Ribonucleases P/MRP protein subunit POP1, putative (PF3D7_0709600), Plasmodium falciparum

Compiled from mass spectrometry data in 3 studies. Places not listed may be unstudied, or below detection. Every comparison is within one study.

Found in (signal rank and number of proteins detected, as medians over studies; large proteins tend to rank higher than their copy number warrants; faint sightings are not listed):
- gametocytes — rank 1800 of 4300 (1 study)
- cultured cells — rank 2300 of 3800 (2 studies, 2100 to 2500)
- asexual blood stage (Plasmodium falciparum with Homo sapiens) — rank 3700 of 5900 (1 study)